Title: Proteome of Eubacterium limosum ATCC 8486 grown anaerobically on lactate (rows 1–413 of 1655)

Eubacterium limosum is a strictly anaerobic acetogen found in the human gut. It fixes CO2 through the Wood–Ljungdahl pathway and can form acetate and butyrate from several substrates. Here the cells were grown in a defined medium with lactate as the growth substrate, as a reference for cells grown on proline betaine, a citrus-derived compound that this organism demethylates to N-methyl proline. Whole-cell protein was digested and analysed by two-dimensional liquid chromatography and tandem mass spectrometry, with abundance estimated from emPAI.

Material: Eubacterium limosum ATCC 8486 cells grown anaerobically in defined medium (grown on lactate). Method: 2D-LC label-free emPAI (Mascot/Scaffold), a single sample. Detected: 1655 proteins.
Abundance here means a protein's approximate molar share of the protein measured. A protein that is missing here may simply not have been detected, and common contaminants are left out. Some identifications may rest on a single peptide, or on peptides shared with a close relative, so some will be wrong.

WP_038352912.1 cysteine synthase A — 65000 ppm
WP_038350952.1 enoyl-CoA hydratase — 65000 ppm
WP_013381869.1 carbon monoxide dehydrogenase — 65000 ppm
WP_038350953.1 acetyl-CoA acetyltransferase — 62000 ppm
WP_038350951.1 electron transfer flavoprotein subunit beta — 55000 ppm
WP_038350860.1 type I glyceraldehyde-3-phosphate dehydrogenase — 51000 ppm
WP_013379290.1 ABC transporter substrate-binding protein — 46000 ppm
WP_038353538.1 hypothetical protein — 38000 ppm
WP_013381848.1 50S ribosomal protein L7/L12 — 33000 ppm
WP_038352837.1 amino acid-binding protein — 28000 ppm
WP_038352355.1 electron transfer flavoprotein subunit alpha — 24000 ppm
WP_038352892.1 acetyl-CoA synthase subunit delta — 24000 ppm
WP_038354167.1 pyruvate:ferredoxin (flavodoxin) oxidoreductase — 23000 ppm
WP_038352001.1 HPr family phosphocarrier protein — 22000 ppm
WP_038352354.1 electron transfer flavoprotein subunit beta — 21000 ppm
WP_013380257.1 2-hydroxy-acid oxidase — 18000 ppm
WP_038354049.1 molecular chaperone GroEL — 16000 ppm
WP_038351866.1 5,10-methylenetetrahydrofolate reductase — 14000 ppm
WP_052237109.1 hypothetical protein — 10000 ppm
WP_013378878.1 acyl-CoA dehydrogenase — 9500 ppm
WP_013378877.1 3-hydroxybutyryl-CoA dehydrogenase — 8600 ppm
WP_013382275.1 50S ribosomal protein L24 — 7800 ppm
WP_038352891.1 acetyl-CoA synthase subunit gamma — 7700 ppm
WP_081571111.1 elongation factor Tu — 6300 ppm
WP_038351020.1 hypothetical protein — 5700 ppm
WP_013378880.1 electron transfer flavoprotein subunit alpha — 5700 ppm
WP_052237360.1 iron ABC transporter substrate-binding protein — 4000 ppm
WP_038352221.1 hypothetical protein — 3100 ppm
WP_013379042.1 rubrerythrin — 3000 ppm
WP_038354072.1 hypothetical protein — 2900 ppm
WP_038351420.1 translation elongation factor Ts — 2800 ppm
WP_038352709.1 phosphate propanoyltransferase — 2500 ppm
WP_038350859.1 phosphoglycerate kinase — 2500 ppm
WP_038352274.1 GGGtGRT protein — 2300 ppm
WP_038352908.1 lactate racemization operon protein LarA — 2300 ppm
WP_013379692.1 cold-shock protein — 2200 ppm
WP_038352273.1 nitrogen fixation protein NifU — 2200 ppm
WP_038354043.1 glutamate dehydrogenase — 2100 ppm
WP_038350819.1 3-phosphoglycerate dehydrogenase — 2100 ppm
WP_038352913.1 cystathionine gamma-synthase — 2000 ppm
WP_038351071.1 amino acid ABC transporter substrate-binding protein — 1800 ppm
WP_038352021.1 30S ribosomal protein S7 — 1800 ppm
WP_038352579.1 hypothetical protein — 1800 ppm
WP_038351287.1 hypothetical protein — 1800 ppm
WP_013382050.1 transcriptional regulator — 1700 ppm
WP_038353861.1 amino acid ABC transporter substrate-binding protein — 1700 ppm
WP_013381358.1 pyruvate kinase — 1600 ppm
WP_013382272.1 30S ribosomal protein S8 — 1600 ppm
WP_013379247.1 30S ribosomal protein S21 — 1600 ppm
WP_038351869.1 formate--tetrahydrofolate ligase — 1600 ppm
WP_038352914.1 aminotransferase — 1500 ppm
WP_013382004.1 hypothetical protein — 1500 ppm
WP_038353420.1 cysteine synthase A — 1400 ppm
WP_038352890.1 carbon-monoxide dehydrogenase catalytic subunit — 1400 ppm
WP_038352544.1 cold-shock protein — 1400 ppm
WP_013382268.1 50S ribosomal protein L30 — 1400 ppm
WP_038350669.1 glycerol kinase — 1400 ppm
WP_013379911.1 acyl carrier protein — 1300 ppm
WP_038351326.1 ubiquinone biosynthesis protein COQ7 — 1200 ppm
WP_038351867.1 methylenetetrahydrofolate dehydrogenase — 1200 ppm
WP_038352504.1 transketolase — 1200 ppm
WP_038351430.1 ribosome-recycling factor — 1200 ppm
WP_038353878.1 50S ribosomal protein L21 — 1200 ppm
WP_038351864.1 glycine cleavage system protein H — 1200 ppm
WP_013381967.1 hypothetical protein — 1100 ppm
WP_038354268.1 30S ribosomal protein S3 — 1100 ppm
WP_013382281.1 50S ribosomal protein L22 — 1100 ppm
WP_013381182.1 30S ribosomal protein S16 — 1100 ppm
WP_038351402.1 cell division protein FtsZ — 1100 ppm
WP_013382334.1 carboxysome shell protein — 1100 ppm
WP_081571172.1 50S ribosomal protein L28 — 1100 ppm
WP_038352601.1 peptidyl-prolyl cis-trans isomerase — 1100 ppm
WP_013382270.1 50S ribosomal protein L18 — 1000 ppm
WP_038351865.1 dihydrolipoyl dehydrogenase — 1000 ppm
WP_013379100.1 fructose-1,6-bisphosphate aldolase, class II — 1000 ppm
WP_038353267.1 ABC transporter substrate-binding protein — 1000 ppm
WP_013379145.1 anti-sigma B factor antagonist — 1000 ppm
mtqA Methylcorrinoid:tetrahydrofolate methyltransferase — 990 ppm
WP_038350668.1 dihydroxyacetone kinase subunit DhaK — 960 ppm
WP_038354271.1 50S ribosomal protein L3 — 960 ppm
WP_013381849.1 50S ribosomal protein L10 — 960 ppm
WP_038351264.1 ketol-acid reductoisomerase — 940 ppm
WP_038354266.1 30S ribosomal protein S5 — 930 ppm
WP_038351188.1 dihydroxyacetone kinase subunit DhaK — 920 ppm
WP_038354270.1 50S ribosomal protein L4 — 920 ppm
WP_013381377.1 molybdopterin oxidoreductase — 880 ppm
WP_013381037.1 3-isopropylmalate dehydratase small subunit — 870 ppm
WP_038352847.1 molecular chaperone DnaK — 860 ppm
WP_038351652.1 hypothetical protein — 860 ppm
WP_038351325.1 bacteriocin — 850 ppm
WP_038351390.1 hypothetical protein — 830 ppm
WP_081571099.1 5,10-methylenetetrahydrofolate reductase — 810 ppm
WP_013381850.1 50S ribosomal protein L1 — 810 ppm
WP_038353337.1 pyridine nucleotide-disulfide oxidoreductase — 810 ppm
WP_038353421.1 O-acetylhomoserine aminocarboxypropyltransferase — 800 ppm
WP_013382287.1 30S ribosomal protein S10 — 790 ppm
WP_038350820.1 phosphoserine transaminase — 790 ppm
WP_038352188.1 ferredoxin — 790 ppm
WP_038353229.1 SAM-dependent methyltransferase — 780 ppm
WP_038352187.1 ferredoxin — 780 ppm
WP_038354050.1 molecular chaperone GroES — 780 ppm
WP_052237081.1 hypothetical protein — 770 ppm
WP_038352519.1 propanediol dehydratase — 750 ppm
WP_013382826.1 30S ribosomal protein S6 — 740 ppm
WP_013382257.1 DNA-directed RNA polymerase subunit alpha — 730 ppm
WP_038353654.1 transcription elongation factor GreA — 730 ppm
WP_038352020.1 elongation factor G — 730 ppm
WP_038353227.1 formylmethanofuran dehydrogenase — 720 ppm
WP_013382284.1 50S ribosomal protein L23 — 700 ppm
WP_038352211.1 elongation factor G — 700 ppm
WP_038354231.1 acetate kinase — 690 ppm
WP_038353298.1 pyridoxal 5'-phosphate synthase lyase subunit PdxS — 660 ppm
WP_081474285.1 glutamine ABC transporter substrate-binding protein — 660 ppm
WP_013382260.1 30S ribosomal protein S13 — 660 ppm
WP_013380482.1 argininosuccinate synthase — 650 ppm
WP_038354165.1 disulfide oxidoreductase — 650 ppm
WP_013382278.1 50S ribosomal protein L29 — 630 ppm
WP_038350858.1 triose-phosphate isomerase — 610 ppm
WP_038354269.1 50S ribosomal protein L2 — 610 ppm
WP_038354264.1 adenylate kinase — 590 ppm
WP_013382542.1 ribose-5-phosphate isomerase — 580 ppm
WP_052237020.1 dihydroxyacetone kinase subunit L — 570 ppm
WP_038352641.1 DNA-directed RNA polymerase subunit omega — 570 ppm
WP_038353467.1 peptide ABC transporter substrate-binding protein — 550 ppm
WP_038351654.1 acetylglutamate kinase — 520 ppm
WP_013382277.1 30S ribosomal protein S17 — 520 ppm
WP_013379276.1 aspartyl/glutamyl-tRNA(Asn/Gln) amidotransferase subunit C — 520 ppm
WP_013382271.1 50S ribosomal protein L6 — 520 ppm
WP_038352888.1 bifunctional acetyl-CoA decarbonylase/synthase complex subunit alpha/beta — 510 ppm
WP_038351574.1 6,7-dimethyl-8-ribityllumazine synthase — 500 ppm
WP_038350818.1 hypothetical protein — 500 ppm
WP_038351648.1 ATP synthase subunit B — 500 ppm
WP_038353857.1 pyruvate, phosphate dikinase — 500 ppm
WP_038354267.1 50S ribosomal protein L5 — 500 ppm
WP_038351670.1 basic amino acid ABC transporter substrate-binding protein — 490 ppm
WP_013379508.1 phosphoribosylaminoimidazolesuccinocarboxamide synthase — 470 ppm
WP_038352834.1 trigger factor — 470 ppm
WP_038352417.1 indolepyruvate ferredoxin oxidoreductase subunit alpha — 470 ppm
WP_013381359.1 6-phosphofructokinase — 460 ppm
WP_038350686.1 hypothetical protein — 460 ppm
WP_038351639.1 nucleoside hydrolase — 450 ppm
WP_038352621.1 NADH dehydrogenase — 440 ppm
WP_013381757.1 50S ribosomal protein L31 — 440 ppm
WP_013379099.1 acetolactate synthase — 420 ppm
WP_038352503.1 transketolase — 420 ppm
WP_013379530.1 hypothetical protein — 420 ppm
WP_038354235.1 phosphocarrier protein HPr — 410 ppm
WP_013379182.1 NADH dehydrogenase — 410 ppm
WP_013381912.1 ribosome-associated translation inhibitor RaiA — 410 ppm
WP_013381863.1 RNA-binding protein — 410 ppm
WP_038351650.1 hypothetical protein — 400 ppm
WP_038353799.1 aldehyde ferredoxin oxidoreductase — 400 ppm
WP_038352348.1 ATP-binding protein — 400 ppm
WP_038353903.1 hypothetical protein — 400 ppm
WP_038352418.1 indolepyruvate oxidoreductase subunit beta — 390 ppm
WP_013382261.1 50S ribosomal protein L36 — 390 ppm
WP_038352620.1 molybdopterin oxidoreductase — 390 ppm
WP_038350726.1 bifunctional phosphoribosylaminoimidazolecarboxamide formyltransferase/inosine monophosphate cyclohydrolase — 390 ppm
WP_013381742.1 hypothetical protein — 390 ppm
WP_038353074.1 aconitate hydratase — 380 ppm
WP_038350671.1 pyridine nucleotide-disulfide oxidoreductase — 380 ppm
WP_038354261.1 30S ribosomal protein S4 — 370 ppm
WP_038353925.1 beta-ketoacyl-ACP reductase — 360 ppm
WP_038351419.1 30S ribosomal protein S2 — 360 ppm
WP_038351822.1 GMP synthase (glutamine-hydrolyzing) — 360 ppm
WP_038352773.1 hypothetical protein — 350 ppm
WP_038351217.1 butyryl-CoA:acetate CoA-transferase — 350 ppm
WP_038352212.1 histidine kinase — 350 ppm
WP_038352991.1 hypothetical protein — 350 ppm
WP_052237197.1 glutamine synthetase — 340 ppm
WP_038352950.1 (4Fe-4S)-binding protein — 330 ppm
WP_038351261.1 foldase — 330 ppm
WP_038353070.1 dTDP-glucose 4,6-dehydratase — 330 ppm
WP_038352223.1 phosphoenolpyruvate--protein phosphotransferase — 330 ppm
WP_013382370.1 phosphoglucomutase — 330 ppm
WP_038351265.1 3-isopropylmalate dehydrogenase — 330 ppm
WP_038352495.1 ribose-5-phosphate isomerase — 320 ppm
WP_038353680.1 deoxyribose-phosphate aldolase — 320 ppm
WP_038351358.1 nickel ABC transporter, nickel/metallophore periplasmic binding protein — 320 ppm
WP_013382824.1 30S ribosomal protein S18 — 320 ppm
WP_013382259.1 30S ribosomal protein S11 — 310 ppm
WP_038352894.1 carbon monoxide dehydrogenase — 310 ppm
WP_038353045.1 rubrerythrin — 310 ppm
WP_038352685.1 thymidylate synthase (FAD) — 310 ppm
WP_013381006.1 glutaredoxin — 300 ppm
WP_038352046.1 hypothetical protein — 300 ppm
WP_038352673.1 fructose-1,6-bisphosphate aldolase, class II — 300 ppm
WP_038353294.1 50S ribosomal protein L9 — 300 ppm
WP_038351037.1 L-sorbose 1-phosphate reductase — 290 ppm
WP_038352586.1 4-hydroxy-tetrahydrodipicolinate synthase — 290 ppm
WP_038353419.1 homoserine O-succinyltransferase — 290 ppm
WP_038351656.1 N-acetyl-gamma-glutamyl-phosphate reductase — 290 ppm
WP_038351649.1 hypothetical protein — 280 ppm
WP_038353865.1 aspartate aminotransferase — 280 ppm
WP_038354071.1 formate dehydrogenase subunit alpha — 280 ppm
WP_013380046.1 DNA polymerase III subunit delta' — 270 ppm
WP_013381613.1 cell division protein SepF — 270 ppm
WP_038352675.1 S-ribosylhomocysteine lyase — 270 ppm
WP_038352537.1 tyrosine--tRNA ligase — 270 ppm
WP_038352906.1 fructose-6-phosphate aldolase — 270 ppm
WP_038353081.1 glucose-1-phosphate adenylyltransferase subunit GlgD — 260 ppm
WP_038350929.1 ABC transporter substrate-binding protein — 260 ppm
WP_038351573.1 bifunctional 3,4-dihydroxy-2-butanone-4-phosphate synthase/GTP cyclohydrolase II — 260 ppm
WP_013380522.1 50S ribosomal protein L20 — 260 ppm
WP_013382058.1 septation protein SpoVG — 250 ppm
WP_013378528.1 PTS sorbitol transporter subunit IIA — 250 ppm
WP_038353679.1 deoxyribose-phosphate aldolase — 250 ppm
WP_038352220.1 hypothetical protein — 250 ppm
WP_013382251.1 50S ribosomal protein L13 — 250 ppm
WP_050814036.1 NADH dehydrogenase — 250 ppm
WP_013382540.1 dihydroxyacetone kinase — 250 ppm
WP_038352804.1 exodeoxyribonuclease VII small subunit — 250 ppm
WP_081571117.1 hypothetical protein — 250 ppm
WP_013378765.1 flavodoxin — 250 ppm
WP_038352585.1 aspartate-semialdehyde dehydrogenase — 250 ppm
WP_038350670.1 FAD/NAD(P)-binding oxidoreductase — 240 ppm
WP_038353800.1 4Fe-4S ferredoxin — 240 ppm
WP_052237089.1 hypothetical protein — 240 ppm
WP_013380809.1 4-hydroxy-3-methylbut-2-enyl diphosphate reductase — 240 ppm
WP_038350678.1 hypothetical protein — 240 ppm
WP_013381190.1 acyl carrier protein — 240 ppm
WP_038352923.1 preprotein translocase subunit YajC — 230 ppm
WP_038352535.1 GntR family transcriptional regulator — 230 ppm
WP_038353600.1 N-acetyltransferase — 230 ppm
WP_013382282.1 30S ribosomal protein S19 — 230 ppm
WP_038352588.1 2,3,4,5-tetrahydropyridine-2,6-dicarboxylate N-acetyltransferase — 230 ppm
WP_038353006.1 Hpt domain-containing protein — 230 ppm
WP_038350655.1 methionine adenosyltransferase — 230 ppm
WP_038352915.1 inorganic diphosphatase — 230 ppm
WP_038351073.1 dihydroxyacetone kinase subunit L — 230 ppm
WP_038352887.1 hypothetical protein — 220 ppm
WP_013379467.1 inosine 5-monophosphate dehydrogenase — 220 ppm
WP_038352023.1 DNA-directed RNA polymerase subunit beta' — 220 ppm
WP_038353181.1 phosphopyruvate hydratase — 220 ppm
WP_038351868.1 sugar ABC transporter substrate-binding protein — 220 ppm
WP_038352643.1 hypothetical protein — 220 ppm
WP_013382276.1 50S ribosomal protein L14 — 220 ppm
WP_038353073.1 NAD(P)-dependent oxidoreductase — 220 ppm
WP_013379294.1 amino acid-binding protein — 220 ppm
WP_038352431.1 hypothetical protein — 210 ppm
WP_052237336.1 iron-sulfur cluster assembly scaffold protein NifU — 210 ppm
WP_038352245.1 preprotein translocase subunit SecA — 210 ppm
WP_013381177.1 50S ribosomal protein L19 — 210 ppm
WP_013381369.1 PTS-dependent dihydroxyacetone kinase phosphotransferase subunit DhaM — 210 ppm
WP_038352049.1 phosphomethylpyrimidine synthase — 210 ppm
WP_038352617.1 flavodoxin — 210 ppm
WP_013381038.1 3-isopropylmalate dehydratase large subunit — 210 ppm
WP_038353446.1 F420-0--gamma-glutamyl ligase — 210 ppm
WP_038353653.1 lysine--tRNA ligase — 210 ppm
WP_038350725.1 phosphoribosylamine--glycine ligase — 210 ppm
WP_013381712.1 spore coat-associated protein — 210 ppm
WP_013380366.1 30S ribosomal protein S15 — 210 ppm
WP_038352889.1 carbon monoxide dehydrogenase — 210 ppm
WP_038350837.1 membrane protein — 200 ppm
WP_038351809.1 ATP synthase subunit A — 200 ppm
WP_081571343.1 hypothetical protein — 200 ppm
WP_038352631.1 Asp23/Gls24 family envelope stress response protein — 200 ppm
WP_038351267.1 acetolactate synthase, large subunit, biosynthetic type — 200 ppm
WP_038353057.1 hypothetical protein — 200 ppm
WP_013378694.1 bifunctional phosphoribosyl-AMP cyclohydrolase/phosphoribosyl-ATP diphosphatase — 200 ppm
WP_038353523.1 tellurium resistance protein — 200 ppm
WP_052237101.1 flavin reductase — 200 ppm
WP_038352022.1 50S ribosomal protein L7 — 200 ppm
WP_013382333.1 microcompartment protein PduB — 200 ppm
WP_081571137.1 hypothetical protein — 190 ppm
WP_038352797.1 glycine--tRNA ligase — 190 ppm
WP_038352032.1 rubrerythrin — 190 ppm
WP_013381440.1 aspartate kinase — 190 ppm
WP_038352401.1 hypothetical protein — 190 ppm
WP_013379248.1 aspartyl-tRNA amidotransferase subunit B — 190 ppm
WP_038352587.1 4-hydroxy-tetrahydrodipicolinate reductase — 190 ppm
WP_038352538.1 histidine--tRNA ligase — 190 ppm
WP_038352195.1 phosphate butyryltransferase — 190 ppm
WP_038353657.1 adenylosuccinate synthetase — 190 ppm
WP_038350644.1 leucine--tRNA ligase — 180 ppm
WP_038353329.1 haloacid dehalogenase — 180 ppm
WP_038351883.1 imidazole glycerol phosphate synthase cyclase subunit — 180 ppm
WP_081571251.1 hypothetical protein — 180 ppm
WP_038351482.1 hypothetical protein — 180 ppm
WP_038354123.1 nitroreductase — 180 ppm
WP_038353059.1 UDP-glucose 4-epimerase GalE — 180 ppm
WP_038351882.1 1-(5-phosphoribosyl)-5-((5-phosphoribosylamino)methylideneamino)imidazole-4-carboxamide isomerase — 180 ppm
WP_052237152.1 translation initiation factor IF-3 — 180 ppm
WP_038351572.1 riboflavin synthase — 180 ppm
WP_013382332.1 propanediol dehydratase large subunit — 180 ppm
WP_038351289.1 hypothetical protein — 180 ppm
WP_038353221.1 2-hydroxyacid dehydrogenase — 180 ppm
WP_052237281.1 zinc ribbon domain-containing protein — 180 ppm
WP_052237323.1 hypothetical protein — 170 ppm
WP_038352848.1 nucleotide exchange factor GrpE — 170 ppm
WP_038350910.1 phosphoglucomutase — 170 ppm
WP_038353269.1 thiol reductase thioredoxin — 170 ppm
WP_038351038.1 PTS mannitol transporter subunit IICBA — 170 ppm
WP_038353320.1 PTS galactitol transporter subunit IIB — 170 ppm
WP_052237048.1 hypothetical protein — 170 ppm
WP_052237268.1 5'-methylthioadenosine/S-adenosylhomocysteine nucleosidase — 170 ppm
WP_038352886.1 hypothetical protein — 170 ppm
WP_038352612.1 serine--tRNA ligase — 170 ppm
WP_038353933.1 acetyl-CoA carboxylase biotin carboxyl carrier protein subunit — 170 ppm
WP_038351805.1 repressor LexA — 170 ppm
WP_052237212.1 DNA-directed RNA polymerase subunit beta — 170 ppm
WP_038352809.1 elongation factor P — 160 ppm
WP_038354169.1 isocitrate dehydrogenase — 160 ppm
WP_038351403.1 transcriptional regulator NrdR — 160 ppm
WP_038352622.1 NADH dehydrogenase — 160 ppm
WP_052237018.1 hypothetical protein — 160 ppm
WP_013382331.1 propanediol dehydratase medium subunit — 160 ppm
WP_038352225.1 nucleoid-associated protein, YbaB/EbfC family — 160 ppm
WP_013382371.1 UTP--glucose-1-phosphate uridylyltransferase — 160 ppm
WP_013381454.1 flavodoxin — 160 ppm
WP_038352812.1 30S ribosomal protein S20 — 160 ppm
WP_081571317.1 hypothetical protein — 160 ppm
WP_038350857.1 2,3-bisphosphoglycerate-independent phosphoglycerate mutase — 160 ppm
WP_013381783.1 adenine phosphoribosyltransferase — 150 ppm
WP_013382081.1 peptide ABC transporter ATP-binding protein — 150 ppm
WP_038352008.1 hypothetical protein — 150 ppm
WP_038352745.1 TrpB-like pyridoxal-phosphate dependent enzyme — 150 ppm
WP_038353552.1 hypothetical protein — 150 ppm
WP_081571347.1 transcriptional regulator — 150 ppm
WP_013382256.1 50S ribosomal protein L17 — 150 ppm
WP_013381354.1 DNA-binding response regulator — 150 ppm
WP_013381795.1 ABC transporter ATP-binding protein — 150 ppm
WP_038354178.1 glucose-6-phosphate isomerase — 150 ppm
WP_038351653.1 aspartate aminotransferase family protein — 150 ppm
WP_038353163.1 ribonuclease J — 150 ppm
WP_038350654.1 cell division ATP-binding protein FtsE — 150 ppm
WP_038350825.1 pyruvate carboxylase — 150 ppm
WP_038351571.1 bifunctional diaminohydroxyphosphoribosylaminopyrimidine deaminase/5-amino-6-(5-phosphoribosylamino)uracil reductase — 150 ppm
WP_013380000.1 DNA-binding response regulator — 150 ppm
WP_038352557.1 CTP synthetase — 150 ppm
WP_038352050.1 B12 lower ligand biosynthesis ThiC-like protein BzaB — 150 ppm
WP_038354172.1 4-hydroxythreonine-4-phosphate dehydrogenase — 150 ppm
WP_038352851.1 protein-tyrosine-phosphatase — 150 ppm
WP_038350728.1 phosphoribosylformylglycinamidine synthase — 140 ppm
WP_038354116.1 nicotinate-nucleotide--dimethylbenzimidazole phosphoribosyltransferase — 140 ppm
WP_038350812.1 5-formyltetrahydrofolate cyclo-ligase — 140 ppm
WP_052237478.1 transcriptional regulator — 140 ppm
WP_052237424.1 transaldolase — 140 ppm
WP_038353796.1 NADH dehydrogenase — 140 ppm
WP_038350882.1 ABC transporter ATP-binding protein — 140 ppm
WP_038352193.1 hypothetical protein — 140 ppm
WP_038352499.1 arginine--tRNA ligase — 140 ppm
WP_038351657.1 argininosuccinate lyase — 140 ppm
WP_038352528.1 — 140 ppm
WP_038353033.1 peptidylprolyl isomerase — 140 ppm
WP_038351878.1 histidinol dehydrogenase — 140 ppm
WP_038354121.1 orotate phosphoribosyltransferase — 140 ppm
WP_038350958.1 fuculose phosphate aldolase — 140 ppm
WP_052237107.1 electron transporter — 140 ppm
WP_013381362.1 transcriptional regulator — 140 ppm
WP_038351879.1 histidinol-phosphate transaminase — 140 ppm
WP_038350928.1 ABC transporter — 140 ppm
WP_081571093.1 hypothetical protein — 140 ppm
WP_038353455.1 aspartate aminotransferase — 140 ppm
WP_013382056.1 ribose-phosphate pyrophosphokinase — 130 ppm
WP_038354117.1 HDIG domain-containing protein — 130 ppm
WP_038351200.1 hypothetical protein — 130 ppm
WP_038353071.1 dTDP-4-dehydrorhamnose 3,5-epimerase — 130 ppm
WP_050814047.1 ferredoxin — 130 ppm
WP_038353685.1 fructose-bisphosphate aldolase — 130 ppm
WP_013379990.1 50S ribosomal protein L27 — 130 ppm
WP_013380785.1 UMP kinase — 130 ppm
WP_081571133.1 glucose-1-phosphate adenylyltransferase — 130 ppm
WP_038352416.1 UDP-glucose 4-epimerase GalE — 130 ppm
WP_038352692.1 FMN reductase — 130 ppm
WP_038354114.1 glutamate decarboxylase — 130 ppm
WP_038352791.1 class I fructose-bisphosphate aldolase — 130 ppm
WP_038353512.1 glyoxalase/bleomycin resistance/dioxygenase family protein — 130 ppm
WP_038352426.1 polyribonucleotide nucleotidyltransferase — 130 ppm
WP_038351134.1 cysteine synthase — 130 ppm
WP_038352669.1 GTP cyclohydrolase I FolE — 130 ppm
WP_038353976.1 hypothetical protein — 130 ppm
WP_013378580.1 transcriptional regulator — 130 ppm
WP_038354066.1 hypothetical protein — 130 ppm
WP_038354228.1 ribonuclease III — 130 ppm
WP_038350993.1 ABC transporter — 130 ppm
WP_038353051.1 hypothetical protein — 130 ppm
WP_052237324.1 hypothetical protein — 120 ppm
WP_038353313.1 DNA polymerase III subunit beta — 120 ppm
WP_038354119.1 ABC transporter — 120 ppm
WP_052237498.1 iron-dependent transcriptional regulator — 120 ppm
WP_038354159.1 branched chain amino acid aminotransferase — 120 ppm
WP_038350938.1 isoleucine--tRNA ligase — 120 ppm
WP_038351986.1 cysteine--tRNA ligase — 120 ppm
WP_038350856.1 V-type H(+)-translocating pyrophosphatase — 120 ppm
WP_038351640.1 phosphoglucosamine mutase — 120 ppm
WP_038353309.1 DNA-binding protein — 120 ppm
WP_038351079.1 ferredoxin — 120 ppm
WP_038352815.1 MBL fold metallo-hydrolase — 120 ppm
WP_038352263.1 precorrin-8X methylmutase — 120 ppm
WP_038351413.1 amidophosphoribosyltransferase — 120 ppm
WP_052237137.1 hypothetical protein — 120 ppm
WP_038351601.1 biotin synthase BioB — 120 ppm
WP_038351755.1 ubiquinone biosynthesis methyltransferase UbiE — 120 ppm
WP_038351418.1 ATP-dependent protease ATP-binding subunit HslU — 120 ppm
WP_038352846.1 molecular chaperone DnaJ — 120 ppm
WP_081571156.1 transcription antitermination factor NusB — 120 ppm
WP_038350969.1 CarD family transcriptional regulator — 120 ppm
WP_038353423.1 prephenate dehydrogenase — 120 ppm
WP_038350911.1 ornithine carbamoyltransferase — 120 ppm
WP_038352879.1 proline--tRNA ligase — 120 ppm
WP_038351909.1 electron transfer flavoprotein subunit beta — 120 ppm
WP_038351268.1 cytidylate kinase — 120 ppm
WP_038351877.1 ATP phosphoribosyltransferase regulatory subunit — 120 ppm
WP_038353016.1 MarR family transcriptional regulator — 110 ppm
WP_038353583.1 PTS galactitol transporter subunit IIB — 110 ppm
WP_013381903.1 transcriptional regulator — 110 ppm
WP_038352650.1 YggS family pyridoxal phosphate enzyme — 110 ppm
WP_038351880.1 imidazoleglycerol-phosphate dehydratase — 110 ppm
WP_038352626.1 hypothetical protein — 110 ppm
WP_052237434.1 hypothetical protein — 110 ppm
WP_038352430.1 DNA recombination/repair protein RecA — 110 ppm
WP_038353198.1 ArsC family transcriptional regulator — 110 ppm

Core acetogenic machinery ranks high, including carbon monoxide dehydrogenase, acetyl-CoA synthase subunits, methylenetetrahydrofolate reductase and formate–tetrahydrofolate ligase. So does a set of enzymes for making butyrate from acetyl-CoA: acetyl-CoA acetyltransferase, 3-hydroxybutyryl-CoA dehydrogenase, enoyl-CoA hydratase and acyl-CoA dehydrogenase, alongside electron transfer flavoproteins. Lactate racemase LarA and a 2-hydroxy-acid oxidase fit growth on lactate, and emPAI gives only approximate molar shares.